# MAGUK p55 subfamily member 6 isoform X1 (PALS2), Sus scrofa

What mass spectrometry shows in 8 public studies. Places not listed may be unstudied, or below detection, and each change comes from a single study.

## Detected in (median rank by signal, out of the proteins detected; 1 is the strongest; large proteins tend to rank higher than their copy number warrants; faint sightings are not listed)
- caudate nucleus — #680 of 5100 (1 study)
- cerebral cortex — #660 of 4600 (1 study)
- skeletal muscle — #1500 of 3000 (1 study)
- liver — #2600 of 5600 (1 study)
- pancreas — #3300 of 6500 (2 studies)
- lung — #3500 of 6100 (1 study)
- pancreatic ductal organoids — #4800 of 8300 (1 study)

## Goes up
- longissimus dorsi muscle of large-body Lijiang pigs; 6 months vs 0 months old, large-body Lijiang pigs: 1.7x (n=3)